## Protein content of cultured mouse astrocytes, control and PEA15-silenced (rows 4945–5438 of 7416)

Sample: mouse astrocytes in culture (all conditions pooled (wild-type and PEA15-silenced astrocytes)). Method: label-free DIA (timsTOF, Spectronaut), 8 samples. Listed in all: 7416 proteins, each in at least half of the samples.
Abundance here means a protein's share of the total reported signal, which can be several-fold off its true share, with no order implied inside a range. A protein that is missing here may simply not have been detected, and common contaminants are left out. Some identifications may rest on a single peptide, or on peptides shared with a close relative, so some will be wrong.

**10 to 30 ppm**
Gene,Protein name
Aar2,Protein AAR2 homolog
Abcb6,ATP-binding cassette sub-family B member 6
Abcb7,"Iron-sulfur clusters transporter ABCB7, mitochondrial"
Abcb8,Mitochondrial potassium channel ATP-binding subunit
Abcd2,ATP-binding cassette sub-family D member 2
Abhd17b,Alpha/beta hydrolase domain-containing protein 17B
Acbd6,Acyl-CoA-binding domain-containing protein 6
Accs,1-aminocyclopropane-1-carboxylate synthase-like protein 1
Actr6,Actin-related protein 6
Acvr1,Activin receptor type-1
Afap1,Actin filament-associated protein 1
Aff4,AF4/FMR2 family member 4
Akap13,A-kinase anchor protein 13
Akap8,A-kinase anchor protein 8
Akt2,RAC-beta serine/threonine-protein kinase
Aktip,AKT-interacting protein
Alg11,"GDP-Man:Man(3)GlcNAc(2)-PP-Dol alpha-1,2-mannosyltransferase"
Alkbh5,RNA demethylase ALKBH5
Amotl1,Angiomotin-like protein 1
Anapc10,Anaphase-promoting complex subunit 10
Aox1,Aldehyde oxidase 1
Ap3b2,AP-3 complex subunit beta-2
Apaf1,Apoptotic protease-activating factor 1
Apod,Apolipoprotein D
Araf,Serine/threonine-protein kinase A-Raf
Arhgap30,Rho GTPase-activating protein 30
Arhgap39,Rho GTPase-activating protein 39
Arhgef10,Rho guanine nucleotide exchange factor 10
Arl14ep,ARL14 effector protein
Arl4c,ADP-ribosylation factor-like protein 4C
Armc6,Armadillo repeat-containing protein 6
Ascc2,Activating signal cointegrator 1 complex subunit 2
Asxl2,Putative Polycomb group protein ASXL2
Atg101,Autophagy-related protein 101
Atp11a,Phospholipid-transporting ATPase IH
Atp2c1,Calcium-transporting ATPase type 2C member 1
Atp6ap1,V-type proton ATPase subunit S1
Atp6v1g2,V-type proton ATPase subunit G 2
Atp7a,Copper-transporting ATPase 1
Axl,Tyrosine-protein kinase receptor UFO
B3glct,"Beta-1,3-glucosyltransferase"
B4galt4,"Beta-1,4-galactosyltransferase 4"
B4gat1,"Beta-1,4-glucuronyltransferase 1"
Babam1,BRISC and BRCA1-A complex member 1
Bbs9,Protein PTHB1
Bmp2k,BMP-2-inducible protein kinase
Bnip1,Vesicle transport protein SEC20
Brd1,Bromodomain-containing protein 1
Brd7,Bromodomain-containing protein 7
C2cd5,C2 domain-containing protein 5
Cactin,Splicing factor Cactin
Calcoco1,Calcium-binding and coiled-coil domain-containing protein 1
Camsap2,Calmodulin-regulated spectrin-associated protein 2
Capn5,Calpain-5
Cars2,"Probable cysteine--tRNA ligase, mitochondrial"
Ccdc177,Coiled-coil domain-containing protein 177
Ccdc51,Mitochondrial potassium channel
Ccdc77,Coiled-coil domain-containing protein 77
Ccdc88a,Girdin
Ccdc92,Coiled-coil domain-containing protein 92
Cd84,SLAM family member 5
Cda,Cytidine deaminase
Cdc27,Cell division cycle protein 27 homolog
Cdpf1,Cysteine-rich DPF motif domain-containing protein 1
Cep250,Centrosome-associated protein CEP250
Cep78,Centrosomal protein of 78 kDa
Cfap300,Cilia- and flagella-associated protein 300
Cfdp1,Craniofacial development protein 1
Cggbp1,CGG triplet repeat-binding protein 1
Chd8,Chromodomain-helicase-DNA-binding protein 8
Chic2,Cysteine-rich hydrophobic domain-containing protein 2
Chmp7,Charged multivesicular body protein 7
Chrac1,Chromatin accessibility complex protein 1
Clmn,Calmin
Clpb,Mitochondrial disaggregase
Cnot4,CCR4-NOT transcription complex subunit 4
Coa3,"Cytochrome c oxidase assembly factor 3 homolog, mitochondrial"
Cog3,Conserved oligomeric Golgi complex subunit 3
Cog6,Conserved oligomeric Golgi complex subunit 6
Cog8,Conserved oligomeric Golgi complex subunit 8
Col1a2,Collagen alpha-2(I) chain
Commd10,COMM domain-containing protein 10
Cops7b,COP9 signalosome complex subunit 7b
Coq7,"NADPH-dependent 3-demethoxyubiquinone 3-hydroxylase, mitochondrial"
Cr1l,Complement component receptor 1-like protein
Crim1,Cysteine-rich motor neuron 1 protein
Csf1r,Macrophage colony-stimulating factor 1 receptor
Cspg4,Chondroitin sulfate proteoglycan 4
Cuedc1,CUE domain-containing protein 1
Cwf19l1,CWF19-like protein 1
Cybrd1,Plasma membrane ascorbate-dependent reductase CYBRD1
Cyp2d11,Cytochrome P450 2D11
D2hgdh,"D-2-hydroxyglutarate dehydrogenase, mitochondrial"
Daam1,Disheveled-associated activator of morphogenesis 1
Dcaf10,DDB1- and CUL4-associated factor 10
Dcun1d1,DCN1-like protein 1
Ddr2,Discoidin domain-containing receptor 2
Ddx18,ATP-dependent RNA helicase DDX18
Ddx49,Probable ATP-dependent RNA helicase DDX49
Def6,Differentially expressed in FDCP 6
Dennd1a,DENN domain-containing protein 1A
Depdc5,GATOR1 complex protein DEPDC5
Dhps,Deoxyhypusine synthase
Dhrs3,Short-chain dehydrogenase/reductase 3
Dnajb12,DnaJ homolog subfamily B member 12
Dnajb6,DnaJ homolog subfamily B member 6
Dnajc14,DnaJ homolog subfamily C member 14
Dnajc19,Mitochondrial import inner membrane translocase subunit TIM14
Dnajc3,DnaJ homolog subfamily C member 3
Dnase1l1,Deoxyribonuclease-1-like 1
Dnmbp,Dynamin-binding protein
Dok3,Docking protein 3
Drc1,Dynein regulatory complex protein 1
Drc3,Dynein regulatory complex subunit 3
Dtd1,D-aminoacyl-tRNA deacylase 1
Dus2,tRNA-dihydrouridine(20) synthase [NAD(P)+]-like
Dync2li1,Cytoplasmic dynein 2 light intermediate chain 1
Ece1,Endothelin-converting enzyme 1
Ece2/Eef1akmt4-Ece2,Endothelin-converting enzyme 2
Eed,Polycomb protein EED
Eef1akmt1,EEF1A lysine methyltransferase 1
Ehbp1l1,EH domain-binding protein 1-like protein 1
Enah,Protein enabled homolog
Entpd4,Ectonucleoside triphosphate diphosphohydrolase 4
Epha4,Ephrin type-A receptor 4
Eps8,Epidermal growth factor receptor kinase substrate 8
Eral1,"GTPase Era, mitochondrial"
Erbb2,Receptor tyrosine-protein kinase erbB-2
Evi2b,Protein EVI2B
Exoc6,Exocyst complex component 6
Exog,"Nuclease EXOG, mitochondrial"
Ext2,Exostosin-2
Fahd1,"Oxaloacetate tautomerase FAHD1, mitochondrial"
Fam114a1,Protein Noxp20
Fam162a,Protein FAM162A
Fam32a,Protein FAM32A
Fam76a,Protein FAM76A
Fank1,Fibronectin type 3 and ankyrin repeat domains 1 protein
Fas,Tumor necrosis factor receptor superfamily member 6
Fblim1,Filamin-binding LIM protein 1
Fbxo30,F-box only protein 30
Fbxo4,F-box only protein 4
Fbxw11,F-box/WD repeat-containing protein 11
Fchsd1,F-BAR and double SH3 domains protein 1
Fgd4,"FYVE, RhoGEF and PH domain-containing protein 4"
Fgfrl1,Fibroblast growth factor receptor-like 1
Fhit,Bis(5'-adenosyl)-triphosphatase
Fkbp14,Peptidyl-prolyl cis-trans isomerase FKBP14
Fmo5,Flavin-containing monooxygenase 5
Fnbp1l,Formin-binding protein 1-like
Furin,Furin
Galnt4,Polypeptide N-acetylgalactosaminyltransferase 4
Gde1,Glycerophosphodiester phosphodiesterase 1
Get1,Guided entry of tail-anchored proteins factor 1
Ggnbp2,Gametogenetin-binding protein 2
Ghdc,GH3 domain-containing protein
Gins3,DNA replication complex GINS protein PSF3
Golga1,Golgin subfamily A member 1
Gpc1,Glypican-1
Gpn1,GPN-loop GTPase 1
Gpr108,Protein GPR108
Gpsm3,G-protein-signaling modulator 3
Gramd1a,Protein Aster-A
Gstm7,Glutathione S-transferase Mu 7
Gstt1,Glutathione S-transferase theta-1
Gtf2e2,General transcription factor IIE subunit 2
Gtf2h2,General transcription factor IIH subunit 2
Gtf3c6,General transcription factor 3C polypeptide 6
Guf1,"Translation factor Guf1, mitochondrial"
Haus4,HAUS augmin-like complex subunit 4
Hipk1/Hipk2,Homeodomain-interacting protein kinase 1
Hscb,Iron-sulfur cluster co-chaperone protein HscB
Ifih1,Interferon-induced helicase C domain-containing protein 1
Ift74,Intraflagellar transport protein 74 homolog
Igdcc4,Immunoglobulin superfamily DCC subclass member 4
Igfbpl1,Insulin-like growth factor-binding protein-like 1
Igsf9b,Protein turtle homolog B
Il10rb,Interleukin-10 receptor subunit beta
IntS13,Integrator complex subunit 13
Ints4,Integrator complex subunit 4
Ints6,Integrator complex subunit 6
Ipo13,Importin-13
Irf5,Interferon regulatory factor 5
Irs2,Insulin receptor substrate 2
Itgb4,Integrin beta-4
Itprid2,Protein ITPRID2
Jpt1,Jupiter microtubule associated homolog 1
Kcnd3,A-type voltage-gated potassium channel KCND3
Kdm4c,Lysine-specific demethylase 4C
Khnyn,Protein KHNYN
Kif1a,Kinesin-like protein KIF1A
Kif21b,Kinesin-like protein KIF21B
Kif4,Chromosome-associated kinesin KIF4
Klhdc8b,Kelch domain-containing protein 8B
Kxd1,KxDL motif-containing protein 1
L3mbtl3,Lethal(3)malignant brain tumor-like protein 3
Larp7,La-related protein 7
Lman2l,VIP36-like protein
Lpin1,Phosphatidate phosphatase LPIN1
Lrrc58,Leucine-rich repeat-containing protein 58
Lrrk1,Leucine-rich repeat serine/threonine-protein kinase 1
Lrsam1,E3 ubiquitin-protein ligase LRSAM1
Lsm14b,Protein LSM14 homolog B
Lsm6,U6 snRNA-associated Sm-like protein LSm6
Ltn1,E3 ubiquitin-protein ligase listerin
Macroh2a2,Core histone macro-H2A.2
Maea,E3 ubiquitin-protein transferase MAEA
Maged1,Melanoma-associated antigen D1
Mak16,Protein MAK16 homolog
Man1b1,"Endoplasmic reticulum mannosyl-oligosaccharide 1,2-alpha-mannosidase"
Map3k4,Mitogen-activated protein kinase kinase kinase 4
Mapk1ip1l,MAPK-interacting and spindle-stabilizing protein-like
Mapk7,Mitogen-activated protein kinase 7
Mboat2,Membrane-bound glycerophospholipid O-acyltransferase 2
Me3,"NADP-dependent malic enzyme, mitochondrial"
Med14,Mediator of RNA polymerase II transcription subunit 14
Med15,Mediator of RNA polymerase II transcription subunit 15
Med16,Mediator of RNA polymerase II transcription subunit 16
Med18,Mediator of RNA polymerase II transcription subunit 18
Meig1,Meiosis-expressed gene 1 protein
Mertk,Tyrosine-protein kinase Mer
Mettl15,12S rRNA N(4)-cytidine methyltransferase METTL15
Mfhas1,Malignant fibrous histiocytoma-amplified sequence 1 homolog
Mfsd10,Major facilitator superfamily domain-containing protein 10
Mgat1,"Alpha-1,3-mannosyl-glycoprotein 2-beta-N-acetylglucosaminyltransferase"
Mia2,Melanoma inhibitory activity protein 2
Mib1,E3 ubiquitin-protein ligase MIB1
Mindy4,Probable ubiquitin carboxyl-terminal hydrolase MINDY-4
Mios,GATOR2 complex protein MIOS
Mlf2,Myeloid leukemia factor 2
Mmgt2,Membrane magnesium transporter 2
Mob3b,MOB kinase activator 3B
Mrpl18,Large ribosomal subunit protein uL18m
Mrpl19,Large ribosomal subunit protein bL19m
Mrpl21,Large ribosomal subunit protein bL21m
Mrpl30,Large ribosomal subunit protein uL30m
Mrpl43,Large ribosomal subunit protein mL43
Mrpl48,Large ribosomal subunit protein mL48
Mrpl58,Large ribosomal subunit protein mL62
Mrps2,Small ribosomal subunit protein uS2m
Mrps25,Small ribosomal subunit protein mS25
Mrps28,Small ribosomal subunit protein bS1m
Msrb3,"Methionine-R-sulfoxide reductase B3, mitochondrial"
mt-Nd2,NADH-ubiquinone oxidoreductase chain 2
Mtcl2,Microtubule cross-linking factor 2
Mtco2,Cytochrome c oxidase subunit 2
Mtmr11,Myotubularin-related protein 11
Mtmr7,Phosphatidylinositol-3-phosphate phosphatase MTMR7
Mtnd4,NADH-ubiquinone oxidoreductase chain 4
Myd88,Myeloid differentiation primary response protein MyD88
Naa16,"N-alpha-acetyltransferase 16, NatA auxiliary subunit"
Nab2,NGFI-A-binding protein 2
Ncam2,Neural cell adhesion molecule 2
Ncbp2,Nuclear cap-binding protein subunit 2
Nck1,SH2/SH3 adapter protein Nck1
Ncoa1,Nuclear receptor coactivator 1
Ndst1,Bifunctional heparan sulfate N-deacetylase/N-sulfotransferase 1
Ndufaf1,"Complex I intermediate-associated protein 30, mitochondrial"
Nectin2,Nectin-2
Nedd9,Enhancer of filamentation 1
Neo1,Neogenin
Nfkbia,NF-kappa-B inhibitor alpha
Nfkbib,NF-kappa-B inhibitor beta
Nherf2,Na(+)/H(+) exchange regulatory cofactor NHE-RF2
Nhsl1,NHS-like protein 1
Nmnat1,Nicotinamide/nicotinic acid mononucleotide adenylyltransferase 1
Noc3l,Nucleolar complex protein 3 homolog
Nol10,Nucleolar protein 10
Nol11,Nucleolar protein 11
Nop16,Nucleolar protein 16
Nop9,Nucleolar protein 9
Nr2c2ap,Nuclear receptor 2C2-associated protein
Nrf1,Nuclear respiratory factor 1
Nsa2,Ribosome biogenesis protein NSA2 homolog
Nthl1,Endonuclease III-like protein 1
Nucks1,Nuclear ubiquitous casein and cyclin-dependent kinase substrate 1
Nxpe2,NXPE family member 2
Oas3,2'-5'-oligoadenylate synthase 3
Ociad2,OCIA domain-containing protein 2
Ocrl,Inositol polyphosphate 5-phosphatase OCRL
Odf2,Outer dense fiber protein 2
Ophn1,Oligophrenin-1
Osbpl2,Oxysterol-binding protein-related protein 2
P4ha2,Prolyl 4-hydroxylase subunit alpha-2
Parp4,Protein mono-ADP-ribosyltransferase PARP4
Parvb,Beta-parvin
Patj,InaD-like protein
Pbx1,Pre-B-cell leukemia transcription factor 1
Pcif1,mRNA (2'-O-methyladenosine-N(6)-)-methyltransferase
Pcmtd2,Protein-L-isoaspartate O-methyltransferase domain-containing protein 2
Pcnx1,Pecanex-like protein 1
Pcyt2,Ethanolamine-phosphate cytidylyltransferase
Pdpn,Podoplanin
Pex13,Peroxisomal membrane protein PEX13
Pgap4,GPI-N-acetylgalactosamine transferase PGAP4
Pgk2,Phosphoglycerate kinase 2
Pik3cd,"Phosphatidylinositol 4,5-bisphosphate 3-kinase catalytic subunit delta isoform"
Pik3cg,"Phosphatidylinositol 4,5-bisphosphate 3-kinase catalytic subunit gamma isoform"
Pikfyve,1-phosphatidylinositol 3-phosphate 5-kinase
Pip4k2a,Phosphatidylinositol 5-phosphate 4-kinase type-2 alpha
Pipox,Peroxisomal sarcosine oxidase
Pithd1,PITH domain-containing protein 1
Plekhb1,Pleckstrin homology domain-containing family B member 1
Pmvk,Phosphomevalonate kinase
Pold2,DNA polymerase delta subunit 2
Pot1,Protection of telomeres protein 1
Pou3f2,"POU domain, class 3, transcription factor 2"
Ppil2,RING-type E3 ubiquitin-protein ligase PPIL2
Ppp1r16a,Protein phosphatase 1 regulatory subunit 16A
Ppp1r1b,Protein phosphatase 1 regulatory subunit 1B
Ppp1r3f,Protein phosphatase 1 regulatory subunit 3F
Ppp6r2,Serine/threonine-protein phosphatase 6 regulatory subunit 2
Prc1,Protein regulator of cytokinesis 1
Prex2,"Phosphatidylinositol 3,4,5-trisphosphate-dependent Rac exchanger 2 protein"
Prkab1,5'-AMP-activated protein kinase subunit beta-1
Prkab2,5'-AMP-activated protein kinase subunit beta-2
Prkce,Protein kinase C epsilon type
Prkdc,DNA-dependent protein kinase catalytic subunit
Prmt3,Protein arginine N-methyltransferase 3
Prmt7,Protein arginine N-methyltransferase 7
Prnp,Major prion protein
Prodh,"Proline dehydrogenase 1, mitochondrial"
Prorp,Mitochondrial ribonuclease P catalytic subunit
Prpf3,U4/U6 small nuclear ribonucleoprotein Prp3
Psmb8,Proteasome subunit beta type-8
Pten,"Phosphatidylinositol 3,4,5-trisphosphate 3-phosphatase and dual-specificity protein phosphatase PTEN"
Ptpn9,Tyrosine-protein phosphatase non-receptor type 9
Ptprk,Receptor-type tyrosine-protein phosphatase kappa
Pum3,Pumilio homolog 3
Pycard,Apoptosis-associated speck-like protein containing a CARD
Pygm,"Glycogen phosphorylase, muscle form"
Pym1,Partner of Y14 and mago
Q8K1L6,Uncharacterized protein C16orf74 homolog
Q8R092,Protein C1orf43 homolog
Q9CYI0,Protein Njmu-R1
R3hcc1,R3H and coiled-coil domain-containing protein 1
Rab3ip,Rab-3A-interacting protein
Ramac,RNA guanine-N7 methyltransferase activating subunit
Rap2c,Ras-related protein Rap-2c
Rassf8,Ras association domain-containing protein 8
Rbm10,RNA-binding protein 10
Rbm12b2,RNA-binding protein 12B-B
Rbm15b,Putative RNA-binding protein 15B
Rbm25,RNA-binding protein 25
Rbm7,RNA-binding protein 7
Rcsd1,CapZ-interacting protein
REFSEQ:XP_001252647,taurus) similar to endopin 2B
Renbp,N-acylglucosamine 2-epimerase
Rgs12,Regulator of G-protein signaling 12
Rgs19,Regulator of G-protein signaling 19
Rgs6,Regulator of G-protein signaling 6
Rhbdf2,Inactive rhomboid protein 2
Rilpl1,RILP-like protein 1
Riox1,Ribosomal oxygenase 1
Riox2,Ribosomal oxygenase 2
Ripor1,Rho family-interacting cell polarization regulator 1
Rita1,RBPJ-interacting and tubulin-associated protein 1
Rnaseh2c,Ribonuclease H2 subunit C
Rnaset2a/Rnaset2b,Ribonuclease T2-A
Rnf121,E3 ubiquitin ligase Rnf121
Rnf13,E3 ubiquitin-protein ligase RNF13
Rpap2,Putative RNA polymerase II subunit B1 CTD phosphatase Rpap2
Rpl36a,Large ribosomal subunit protein eL42
Rps6ka4,Ribosomal protein S6 kinase alpha-4
Rsrc1,Serine/Arginine-related protein 53
Samd9l,Sterile alpha motif domain-containing protein 9-like
Samtor,S-adenosylmethionine sensor upstream of mTORC1
Saraf,Store-operated calcium entry-associated regulatory factor
Scly,Selenocysteine lyase
Sco1,"Protein SCO1 homolog, mitochondrial"
Sdf2,Stromal cell-derived factor 2
Sdhaf4,"Succinate dehydrogenase assembly factor 4, mitochondrial"
Sdr39u1,Epimerase family protein SDR39U1
Selenos,Selenoprotein S
Senp3,Sentrin-specific protease 3
Serac1,Protein SERAC1
Sh3bp1,SH3 domain-binding protein 1
Sh3bp2,SH3 domain-binding protein 2
Shank3,SH3 and multiple ankyrin repeat domains protein 3
Sin3a,Paired amphipathic helix protein Sin3a
Skt,Sickle tail protein
Slc16a1,Monocarboxylate transporter 1
Slc1a4,Neutral amino acid transporter A
Slc25a32,Solute carrier family 25 member 32
Slc35f1,Solute carrier family 35 member F1
Slc38a10,Solute carrier family 38 member 10
Slc39a7,Zinc transporter SLC39A7
Slmap,Sarcolemmal membrane-associated protein
Smarcd1,SWI/SNF-related matrix-associated actin-dependent regulator of chromatin subfamily D member 1
Smarcd2,SWI/SNF-related matrix-associated actin-dependent regulator of chromatin subfamily D member 2
Smarcd3,SWI/SNF-related matrix-associated actin-dependent regulator of chromatin subfamily D member 3
Smarce1,SWI/SNF-related matrix-associated actin-dependent regulator of chromatin subfamily E member 1
Smg8,Nonsense-mediated mRNA decay factor SMG8
Sntb2,Beta-2-syntrophin
Sntg2,Gamma-2-syntrophin
Sox2,Transcription factor SOX-2
Sp110,Sp110 nuclear body protein
Spen,Msx2-interacting protein
Spout1,28S rRNA (uridine-N(3))-methyltransferase
Spp1,Osteopontin
Sptlc1,Serine palmitoyltransferase 1
Srd5a3,Polyprenal reductase
St8sia2,"Alpha-2,8-sialyltransferase 8B"
Stag1,Cohesin subunit SA-1
Stard8,StAR-related lipid transfer protein 8
Stim2,Stromal interaction molecule 2
Stk10,Serine/threonine-protein kinase 10
Stk11ip,Serine/threonine-protein kinase 11-interacting protein
Stmn2,Stathmin-2
Stn1,CST complex subunit STN1
Stx18,Syntaxin-18
Suco,SUN domain-containing ossification factor
Sufu,Suppressor of fused homolog
Sugp1,SURP and G-patch domain-containing protein 1
Syngap1,Ras/Rap GTPase-activating protein SynGAP
Syvn1,E3 ubiquitin-protein ligase synoviolin
Taf9b/Taf9,Transcription initiation factor TFIID subunit 9B
Taok2,Serine/threonine-protein kinase TAO2
Tapbpl,Tapasin-related protein
Tbc1d24,TBC1 domain family member 24
Tcaf1,TRPM8 channel-associated factor 1
Tceal1,Transcription elongation factor A protein-like 1
Tceal3,Transcription elongation factor A protein-like 3
Tdp1,Tyrosyl-DNA phosphodiesterase 1
Tead1,Transcriptional enhancer factor TEF-1
Ten1,CST complex subunit TEN1
Terf2ip,Telomeric repeat-binding factor 2-interacting protein 1
Tex10,Testis-expressed protein 10
Tfe3,Transcription factor E3
Tfip11,Tuftelin-interacting protein 11
Tgfb1i1,Transforming growth factor beta-1-induced transcript 1 protein
Tigar,"Fructose-2,6-bisphosphatase TIGAR"
Tlcd4,TLC domain-containing protein 4
Tmco3,Transmembrane and coiled-coil domain-containing protein 3
Tmem126b,"Complex I assembly factor TMEM126B, mitochondrial"
Tmem143,Transmembrane protein 143
Tmem9b,Transmembrane protein 9B
Tor4a,Torsin-4A
Tpcn1,Two pore calcium channel protein 1
Tppp,Tubulin polymerization-promoting protein
Trabd,TraB domain-containing protein
Traf1,TNF receptor-associated factor 1
Triap1,TP53-regulated inhibitor of apoptosis 1
Trim56,E3 ubiquitin-protein ligase TRIM56
Trim65,E3 ubiquitin-protein ligase TRIM65
Trmt10a,tRNA methyltransferase 10 homolog A
Trmt10c,tRNA methyltransferase 10 homolog C
Trmt11,tRNA (guanine(10)-N(2))-methyltransferase TRMT11
Trpm7,Transient receptor potential cation channel subfamily M member 7
Tsr1,Pre-rRNA-processing protein TSR1 homolog
Ttc27,Tetratricopeptide repeat protein 27
Ttc8,Tetratricopeptide repeat protein 8
Ttl,Tubulin--tyrosine ligase
Tuba8,Tubulin alpha-8 chain
Ubac1,Ubiquitin-associated domain-containing protein 1
Ube2j1,Ubiquitin-conjugating enzyme E2 J1
Ube2z,Ubiquitin-conjugating enzyme E2 Z
Ulk1,Serine/threonine-protein kinase ULK1
Unc13b,Protein unc-13 homolog B
Urgcp,Up-regulator of cell proliferation
Usp48,Ubiquitin carboxyl-terminal hydrolase 48
Utp15,U3 small nucleolar RNA-associated protein 15 homolog
Uxs1,UDP-glucuronic acid decarboxylase 1
Vat1l,Synaptic vesicle membrane protein VAT-1 homolog-like
Vps13a,Intermembrane lipid transfer protein VPS13A
Vps37a,Vacuolar protein sorting-associated protein 37A
Vps4a,Vacuolar protein sorting-associated protein 4A
Vps72,Vacuolar protein sorting-associated protein 72 homolog
Vps8,Vacuolar protein sorting-associated protein 8 homolog
Wdr4,tRNA (guanine-N(7)-)-methyltransferase non-catalytic subunit WDR4
Wdr44,WD repeat-containing protein 44
Wdr45,WD repeat domain phosphoinositide-interacting protein 4
Wdr74,WD repeat-containing protein 74
Wdr90,WD repeat-containing protein 90
Wdsub1,"WD repeat, SAM and U-box domain-containing protein 1"
Wrnip1,ATPase WRNIP1
Wwc2,Protein WWC2
Wwp1,NEDD4-like E3 ubiquitin-protein ligase WWP1
Xylt1,Xylosyltransferase 1
Yipf3,Protein YIPF3
Ylpm1,YLP motif-containing protein 1
Zbp1,Z-DNA-binding protein 1
Zc3h10,Zinc finger CCCH domain-containing protein 10
Zc3h13,Zinc finger CCCH domain-containing protein 13
Zdhhc17,Palmitoyltransferase ZDHHC17
Zfp36l2,mRNA decay activator protein ZFP36L2
Zfyve16,Zinc finger FYVE domain-containing protein 16
Zfyve19,Abscission/NoCut checkpoint regulator
Zhx1,Zinc fingers and homeoboxes protein 1
Zhx2,Zinc fingers and homeoboxes protein 2
Zmiz1,Zinc finger MIZ domain-containing protein 1
Znf346,Zinc finger protein 346
Znf638,Zinc finger protein 638
Znf703,Zinc finger protein 703